## Arabidopsis thaliana MADA4, At2g30530/T6B20.12

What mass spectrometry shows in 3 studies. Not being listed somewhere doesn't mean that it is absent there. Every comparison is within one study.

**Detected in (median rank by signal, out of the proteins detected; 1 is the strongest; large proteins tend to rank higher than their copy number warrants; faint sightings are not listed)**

* seed | #4200 of 7800 (1 study)
* seedling | #4700 of 6800 (1 study)
* whole plant | #6000 of 10000 (1 study)